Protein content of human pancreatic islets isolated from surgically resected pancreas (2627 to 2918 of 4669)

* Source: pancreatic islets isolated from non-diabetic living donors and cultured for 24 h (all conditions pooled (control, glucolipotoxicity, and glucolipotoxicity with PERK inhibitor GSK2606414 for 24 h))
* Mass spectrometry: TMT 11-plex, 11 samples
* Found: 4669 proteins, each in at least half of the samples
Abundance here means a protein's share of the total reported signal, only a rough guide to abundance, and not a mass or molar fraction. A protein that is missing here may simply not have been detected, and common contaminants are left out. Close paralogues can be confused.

PIK3CB (Phosphatidylinositol 4,5-bisphosphate 3-kinase catalytic subunit beta isoform): 52 ppm; VPS33B (Vacuolar protein sorting-associated protein 33B): 52 ppm; LMAN2L (VIP36-like protein): 52 ppm; CCDC22 (Coiled-coil domain-containing protein 22): 52 ppm; MTX2 (Metaxin-2): 52 ppm; GNPDA2 (Glucosamine-6-phosphate deaminase 2): 52 ppm; DHX30 (ATP-dependent RNA helicase DHX30): 52 ppm; PNKP (Bifunctional polynucleotide phosphatase/kinase): 52 ppm; RIC8A (Chaperone Ric-8A): 52 ppm; MAN2B2 (Epididymis-specific alpha-mannosidase): 52 ppm; MACROD1 (Mono-ADP ribosylhydrolase 1): 52 ppm; KIF9 (Kinesin-like protein KIF9): 52 ppm; QTRT1 (Queuine tRNA-ribosyltransferase catalytic subunit 1): 51 ppm; COQ5 (2-methoxy-6-polyprenyl-1,4-benzoquinol methylase, mitochondrial): 51 ppm; C4A (Complement C4-A): 51 ppm; TRMT1 (tRNA (guanine(26)-N(2))-dimethyltransferase): 51 ppm; THOC6 (THO complex subunit 6): 51 ppm; CTPS1 (CTP synthase 1): 51 ppm; CDC42EP1 (Cdc42 effector protein 1): 51 ppm; DPYD (Dihydropyrimidine dehydrogenase [NADP(+)]): 51 ppm; WDR3 (WD repeat-containing protein 3): 51 ppm; INSR (Insulin receptor): 51 ppm; SH2D3A (SH2 domain-containing protein 3A): 51 ppm; DRG2 (Developmentally-regulated GTP-binding protein 2): 51 ppm; EIF3M (Eukaryotic translation initiation factor 3 subunit M): 51 ppm; OTC (Ornithine transcarbamylase, mitochondrial): 51 ppm; SUMO1 (Small ubiquitin like modifier 1): 51 ppm; STUB1 (E3 ubiquitin-protein ligase CHIP): 51 ppm.
ITSN2 (Intersectin-2): 51 ppm; C15orf38-AP3S2 (Arpin): 51 ppm; RABGGTB (Geranylgeranyl transferase type-2 subunit beta): 51 ppm; ITPRID2 (Protein ITPRID2): 51 ppm; CISD1 (CDGSH iron-sulfur domain-containing protein 1): 51 ppm; TMEM126A (Transmembrane protein 126A): 51 ppm; PFKM (ATP-dependent 6-phosphofructokinase): 51 ppm; GALT (Galactose-1-phosphate uridylyltransferase): 51 ppm; TEX10 (Testis-expressed protein 10): 51 ppm; CTNNBL1 (Catenin beta like 1): 51 ppm; PDK2 ([Pyruvate dehydrogenase (acetyl-transferring)] kinase isozyme 2, mitochondrial): 51 ppm; FAH (Fumarylacetoacetase): 50 ppm; STXBP5 (Syntaxin-binding protein 5): 50 ppm; H2BC26 (Histone H2B type 3-B): 50 ppm; UBE2J1 (Ubiquitin-conjugating enzyme E2 J1): 50 ppm; ISG15 (Ubiquitin-like protein ISG15): 50 ppm; ATP7A (P-type Cu(+) transporter): 50 ppm; ATRX (Transcriptional regulator ATRX): 50 ppm; PALLD (Palladin): 50 ppm; CHMP2A (Charged multivesicular body protein 2A): 50 ppm; TMEM65 (Transmembrane protein 65): 50 ppm; RPS15 (40S ribosomal protein S15): 50 ppm; METTL7A (Methyltransferase like 7A): 50 ppm; MYO9B (Myosin IXB): 50 ppm; UPF2 (Regulator of nonsense transcripts 2): 50 ppm; SCG3 (Secretogranin-3): 50 ppm; PPAT (Amidophosphoribosyltransferase): 50 ppm; SLC37A4 (Solute carrier family 37 member 4): 50 ppm.
CLPP (ATP-dependent Clp protease proteolytic subunit, mitochondrial): 50 ppm; HOOK3 (Protein Hook homolog 3): 50 ppm; GNL1 (Guanine nucleotide-binding protein-like 1): 50 ppm; GTF2F2 (General transcription factor IIF subunit 2): 50 ppm; NELFB (Negative elongation factor B): 50 ppm; BIN1 (Myc box-dependent-interacting protein 1): 50 ppm; NMRAL1 (NmrA-like family domain-containing protein 1): 50 ppm; GLUL (Glutamine synthetase): 50 ppm; RBM3 (RNA-binding protein 3): 50 ppm; BRD2 (Bromodomain-containing protein 2): 50 ppm; DDRGK1 (DDRGK domain-containing protein 1): 50 ppm; PAF1 (RNA polymerase II-associated factor 1 homolog): 50 ppm; ACOX3 (Peroxisomal acyl-coenzyme A oxidase 3): 50 ppm; RINT1 (RAD50-interacting protein 1): 50 ppm; PI4K2A (Phosphatidylinositol 4-kinase type 2-alpha): 49 ppm; IQSEC2 (IQ motif and SEC7 domain-containing protein 2): 49 ppm; GALNT7 (N-acetylgalactosaminyltransferase 7): 49 ppm; BRI3BP (BRI3 binding protein): 49 ppm; ATG7 (Ubiquitin-like modifier-activating enzyme ATG7): 49 ppm; IGF2BP2 (Insulin like growth factor 2 mRNA binding protein 2): 49 ppm; PPIL1 (Peptidyl-prolyl cis-trans isomerase-like 1): 49 ppm; ARMT1 (Damage-control phosphatase ARMT1): 49 ppm; KCTD14 (BTB/POZ domain-containing protein KCTD14): 49 ppm; MRPL4 (Large ribosomal subunit protein uL4m): 49 ppm; TIMM50 (Mitochondrial import inner membrane translocase subunit TIM50): 49 ppm; SLC25A21 (Mitochondrial 2-oxodicarboxylate carrier): 49 ppm; MRPL24 (Large ribosomal subunit protein uL24m): 49 ppm; HBD (Hemoglobin subunit delta): 49 ppm.
DNAJB6 (DnaJ heat shock protein family (Hsp40) member B6): 49 ppm; DMD (Dystrophin): 49 ppm; BAG6 (Large proline-rich protein BAG6): 49 ppm; MRTO4 (mRNA turnover protein 4 homolog): 49 ppm; SHC1 (SHC-transforming protein 1): 49 ppm; TBC1D8B (TBC1 domain family member 8B): 49 ppm; SLC25A12 (Electrogenic aspartate/glutamate antiporter SLC25A12, mitochondrial): 49 ppm; SLC30A7 (Zinc transporter 7): 49 ppm; AASS (Alpha-aminoadipic semialdehyde synthase, mitochondrial): 49 ppm; ARID1B (AT-rich interactive domain-containing protein 1B): 49 ppm; DHRSX (Polyprenol dehydrogenase): 49 ppm; AGO3 (Protein argonaute-3): 49 ppm; RBX1 (E3 ubiquitin-protein ligase RBX1): 49 ppm; CSRP2 (Cysteine and glycine rich protein 2): 49 ppm; PPIH (Peptidyl-prolyl cis-trans isomerase H): 49 ppm; ABHD10 (Palmitoyl-protein thioesterase ABHD10, mitochondrial): 49 ppm; LSM2 (U6 snRNA-associated Sm-like protein LSm2): 49 ppm; DBR1 (Lariat debranching enzyme): 48 ppm; SNX4 (Sorting nexin-4): 48 ppm; PHYKPL (5-phosphohydroxy-L-lysine phospho-lyase): 48 ppm; GTF3C3 (General transcription factor 3C polypeptide 3): 48 ppm; ARHGEF12 (Rho guanine nucleotide exchange factor 12): 48 ppm; SAT2 (Thialysine N-epsilon-acetyltransferase): 48 ppm; SLC30A9 (Proton-coupled zinc antiporter SLC30A9, mitochondrial): 48 ppm; RAB4B (Ras-related protein Rab-4B): 48 ppm; TSPAN6 (Tetraspanin-6): 48 ppm; PTK7 (Inactive tyrosine-protein kinase 7): 48 ppm; RDH13 (Retinol dehydrogenase 13): 48 ppm.
SKIC2 (Ski2 like RNA helicase): 48 ppm; GNPDA1 (Glucosamine-6-phosphate deaminase 1): 48 ppm; OPA3 (Optic atrophy 3 protein): 48 ppm; SLC12A2 (Solute carrier family 12 member 2): 48 ppm; ATP6AP1 (V-type proton ATPase subunit S1): 48 ppm; PSMD4 (26S proteasome non-ATPase regulatory subunit 4): 48 ppm; STK3 (Serine/threonine-protein kinase 3): 48 ppm; SMARCB1 (SWI/SNF-related matrix-associated actin-dependent regulator of chromatin subfamily B member 1): 48 ppm; SLC25A15 (Mitochondrial ornithine transporter 1): 48 ppm; TRIM4 (E3 ubiquitin-protein ligase TRIM4): 48 ppm; CST3 (Cystatin-C): 48 ppm; GALNT11 (Polypeptide N-acetylgalactosaminyltransferase 11): 48 ppm; DCPS (m7GpppX diphosphatase): 48 ppm; WDR43 (WD repeat-containing protein 43): 48 ppm; MYD88 (Myeloid differentiation primary response protein MyD88): 48 ppm; LZTFL1 (Leucine zipper transcription factor-like protein 1): 48 ppm; TMEM51 (Transmembrane protein 51): 48 ppm; CCDC86 (Coiled-coil domain-containing protein 86): 48 ppm; C17orf75 (Chromosome 17 open reading frame 75): 48 ppm; EMC10 (ER membrane protein complex subunit 10): 48 ppm; ALG10 (Dol-P-Glc:Glc(2)Man(9)GlcNAc(2)-PP-Dol alpha-1,2-glucosyltransferase): 48 ppm; GYS1 (Glycogen [starch] synthase, muscle): 48 ppm; TVP23C (Golgi apparatus membrane protein TVP23 homolog C): 48 ppm; ABCF2 (ATP-binding cassette sub-family F member 2): 48 ppm; PARP14 (Protein mono-ADP-ribosyltransferase PARP14): 48 ppm; LPP (Lipoma-preferred partner): 48 ppm; ZNF22 (Zinc finger protein 22): 47 ppm; ABCB1 (ATP-dependent translocase ABCB1): 47 ppm.
RBPMS (HCG2043421, isoform CRA_c): 47 ppm; MAP3K20 (Mitogen-activated protein kinase kinase kinase 20): 47 ppm; PWP1 (Periodic tryptophan protein 1 homolog): 47 ppm; KHDRBS3 (KH domain-containing, RNA-binding, signal transduction-associated protein 3): 47 ppm; MAN2B1 (Lysosomal alpha-mannosidase): 47 ppm; CTTNBP2NL (CTTNBP2 N-terminal-like protein): 47 ppm; DNAJC19 (Mitochondrial import inner membrane translocase subunit TIM14): 47 ppm; CSNK2B (Casein kinase II subunit beta): 47 ppm; DIS3L2 (DIS3-like exonuclease 2): 47 ppm; NDUFB3 (NADH dehydrogenase [ubiquinone] 1 beta subcomplex subunit 3): 47 ppm; ARID1A (AT-rich interactive domain-containing protein 1A): 47 ppm; GDAP1 (Ganglioside induced differentiation associated protein 1): 47 ppm; CTBP2 (C-terminal-binding protein 2): 47 ppm; LETMD1 (LETM1 domain-containing protein 1): 47 ppm; CHMP6 (Charged multivesicular body protein 6): 47 ppm; PODXL (Podocalyxin): 47 ppm; MUC1 (Mucin-1): 47 ppm; FRK (Tyrosine-protein kinase FRK): 47 ppm; ITGA1 (Integrin alpha-1): 47 ppm; UBXN1 (UBX domain-containing protein 1): 47 ppm; CYB5B (Cytochrome b5 type B): 47 ppm; RAD21 (Double-strand-break repair protein rad21 homolog): 47 ppm; MOB1B (MOB kinase activator 1B): 47 ppm; RETREG3 (Reticulophagy regulator 3): 47 ppm; PAAF1 (Proteasomal ATPase-associated factor 1): 47 ppm; UCHL1 (Ubiquitin carboxyl-terminal hydrolase): 46 ppm; MRPL21 (Large ribosomal subunit protein bL21m): 46 ppm; MELTF (Melanotransferrin): 46 ppm.
FABP4 (Fatty acid-binding protein, adipocyte): 46 ppm; MAP2K2 (Dual specificity mitogen-activated protein kinase kinase 2): 46 ppm; SUPT6H (Transcription elongation factor SPT6): 46 ppm; PSME4 (Proteasome activator complex subunit 4): 46 ppm; UBL5 (Ubiquitin-like protein 5): 46 ppm; POLR2H (DNA-directed RNA polymerases I, II, and III subunit RPABC3): 46 ppm; LUC7L3 (Cisplatin resistance-associated overexpressed protein, isoform CRA_b): 46 ppm; PCYT1A (choline-phosphate cytidylyltransferase): 46 ppm; MPC1 (Mitochondrial pyruvate carrier): 46 ppm; TPMT (Thiopurine S-methyltransferase): 46 ppm; SCD5 (Stearoyl-CoA desaturase 5): 46 ppm; DDR1 (Epithelial discoidin domain-containing receptor 1): 46 ppm; PRSS3P2 (Putative trypsin-6): 46 ppm; NAPG (Gamma-soluble NSF attachment protein): 46 ppm; ARRB1 (Beta-arrestin-1): 46 ppm; ACYP2 (Acylphosphatase-2): 46 ppm; STK39 (non-specific serine/threonine protein kinase): 46 ppm; URB1 (Nucleolar pre-ribosomal-associated protein 1): 46 ppm; CERS2 (Ceramide synthase 2): 46 ppm; PRPF3 (U4/U6 small nuclear ribonucleoprotein Prp3): 46 ppm; MAD1L1 (Mitotic spindle assembly checkpoint protein MAD1): 46 ppm; EIF2A (Eukaryotic translation initiation factor 2A): 46 ppm; CSNK2A2 (Casein kinase II subunit alpha'): 46 ppm; FAM210B (Protein FAM210B, mitochondrial): 46 ppm; PLOD1 (Procollagen-lysine,2-oxoglutarate 5-dioxygenase 1): 46 ppm; AGPAT1 (1-acyl-sn-glycerol-3-phosphate acyltransferase alpha): 46 ppm; POLB (DNA polymerase beta): 46 ppm; CHD2 (Chromodomain-helicase-DNA-binding protein 2): 46 ppm.
EPB41 (Protein 4.1): 46 ppm; CAV2 (Caveolin-2): 45 ppm; GALE (UDP-glucose 4-epimerase): 45 ppm; CPVL (Probable serine carboxypeptidase CPVL): 45 ppm; MRPS16 (Small ribosomal subunit protein bS16m): 45 ppm; DHX32 (Putative pre-mRNA-splicing factor ATP-dependent RNA helicase DHX32): 45 ppm; STAT6 (Signal transducer and activator of transcription): 45 ppm; GOLGA7 (Golgin A7): 45 ppm; THOC5 (THO complex subunit 5): 45 ppm; ZBTB20 (Zinc finger and BTB domain-containing protein 20): 45 ppm; PHYHD1 (Phytanoyl-CoA dioxygenase domain-containing protein 1): 45 ppm; TGFBRAP1 (Transforming growth factor-beta receptor-associated protein 1): 45 ppm; PSMD14 (26S proteasome non-ATPase regulatory subunit 14): 45 ppm; PPP4R3B (Serine/threonine-protein phosphatase 4 regulatory subunit 3B): 45 ppm; THEM6 (Protein THEM6): 45 ppm; METTL13 (eEF1A lysine and N-terminal methyltransferase): 45 ppm; FNBP1L (Formin-binding protein 1-like): 45 ppm; DYNLRB1 (Dynein light chain roadblock-type 1): 45 ppm; LPGAT1 (Acyl-CoA:lysophosphatidylglycerol acyltransferase 1): 45 ppm; PRNP (Major prion protein): 45 ppm; CDC37L1 (Hsp90 co-chaperone Cdc37-like 1): 45 ppm; DCN (Decorin): 45 ppm; BRD4 (Bromodomain-containing protein 4): 45 ppm; TRMT112 (Multifunctional methyltransferase subunit TRM112-like protein): 45 ppm; PRP4K (Serine/threonine-protein kinase PRP4 homolog): 45 ppm; CLASP1 (Cytoplasmic linker associated protein 1): 45 ppm; ZFPL1 (Zinc finger protein-like 1): 45 ppm; SURF4 (Surfeit locus protein 4): 45 ppm.
ACACA (Acetyl-CoA carboxylase 1): 45 ppm; FUCA2 (Plasma alpha-L-fucosidase): 45 ppm; FRMD8 (FERM domain-containing protein 8): 45 ppm; CRNKL1 (Crooked neck-like protein 1): 45 ppm; UBXN7 (UBX domain-containing protein 7): 45 ppm; CAPS (Calcyphosin): 44 ppm; SIRT3 (NAD-dependent protein deacetylase sirtuin-3, mitochondrial): 44 ppm; UBXN6 (UBX domain-containing protein 6): 44 ppm; ADHFE1 (Hydroxyacid-oxoacid transhydrogenase, mitochondrial): 44 ppm; DHRS2 (Dehydrogenase/reductase SDR family member 2, mitochondrial): 44 ppm; SIGMAR1 (Sigma non-opioid intracellular receptor 1): 44 ppm; A0A2R8Y455 (COMM domain-containing protein): 44 ppm; FBXL8 (F-box/LRR-repeat protein 8): 44 ppm; DEF6 (Differentially expressed in FDCP 6 homolog): 44 ppm; TRMT6 (tRNA (adenine(58)-N(1))-methyltransferase non-catalytic subunit TRM6): 44 ppm; DAB2IP (Disabled homolog 2-interacting protein): 44 ppm; CDCP1 (CUB domain-containing protein 1): 44 ppm; UBE2R2 (Ubiquitin-conjugating enzyme E2 R2): 44 ppm; PLXNA2 (Plexin-A2): 44 ppm; SLC35A4 (SLC35A4 upstream open reading frame protein): 44 ppm; PCNT (Pericentrin): 44 ppm; NDUFA5 (NADH dehydrogenase [ubiquinone] 1 alpha subcomplex subunit 5): 44 ppm; GOPC (Golgi-associated PDZ and coiled-coil motif-containing protein): 44 ppm; ZNF185 (Zinc finger protein 185 with LIM domain): 44 ppm; SCFD2 (Sec1 family domain-containing protein 2): 44 ppm; BCAR1 (Breast cancer anti-estrogen resistance protein 1): 44 ppm; GHITM (Growth hormone-inducible transmembrane protein): 44 ppm; KANK1 (KN motif and ankyrin repeat domains 1): 44 ppm.
PRKG1 (cGMP-dependent protein kinase 1): 44 ppm; PRPSAP1 (Phosphoribosyl pyrophosphate synthase-associated protein 1): 43 ppm; CTSA (Carboxypeptidase): 43 ppm; ATL2 (Atlastin-2): 43 ppm; MTHFD2 (Bifunctional methylenetetrahydrofolate dehydrogenase/cyclohydrolase, mitochondrial): 43 ppm; UBQLN1 (Ubiquilin-1): 43 ppm; SF3B4 (Splicing factor 3B subunit 4): 43 ppm; TRMT10C (tRNA methyltransferase 10 homolog C): 43 ppm; HBS1L (HBS1-like protein): 43 ppm; TMT1B (Thiol S-methyltransferase TMT1B): 43 ppm; TMEM41B (Transmembrane protein 41B): 43 ppm; U2SURP (U2 snRNP-associated SURP motif-containing protein): 43 ppm; DNAJC5 (DnaJ homolog subfamily C member 5): 43 ppm; RRM2B (Ribonucleotide reductase regulatory TP53 inducible subunit M2B): 43 ppm; RPTOR (Regulatory associated protein of MTOR complex 1): 43 ppm; ZW10 (Centromere/kinetochore protein zw10 homolog): 43 ppm; NAA50 (N-alpha-acetyltransferase 50): 43 ppm; CGNL1 (Cingulin-like protein 1): 43 ppm; KCNJ5 (G protein-activated inward rectifier potassium channel 4): 43 ppm; COG1 (Conserved oligomeric Golgi complex subunit 1): 43 ppm; SLC44A1 (Choline transporter-like protein): 43 ppm; SERPINE1 (Plasminogen activator inhibitor 1): 43 ppm; TSFM (Elongation factor Ts, mitochondrial): 43 ppm; LARP7 (La-related protein 7): 43 ppm; FHOD1 (FH1/FH2 domain-containing protein 1): 43 ppm; CADPS (Calcium dependent secretion activator): 43 ppm; NUP133 (Nuclear pore complex protein Nup133): 43 ppm; A1CF (APOBEC1 complementation factor): 43 ppm.
L7N2F9 (V-SNARE coiled-coil homology domain-containing protein): 43 ppm; DAPK3 (Death-associated protein kinase 3): 43 ppm; MRPS26 (Small ribosomal subunit protein mS26): 43 ppm; CPA4 (Carboxypeptidase A4): 42 ppm; PPP6R1 (Serine/threonine-protein phosphatase 6 regulatory subunit 1): 42 ppm; PYCR2 (Pyrroline-5-carboxylate reductase 2): 42 ppm; NUP85 (Nuclear pore complex protein Nup85): 42 ppm; CARMIL1 (F-actin-uncapping protein LRRC16A): 42 ppm; MGST1 (Microsomal glutathione S-transferase 1): 42 ppm; BCS1L (Mitochondrial chaperone BCS1): 42 ppm; TMEM245 (Transmembrane protein 245): 42 ppm; CZIB (CXXC motif containing zinc binding protein): 42 ppm.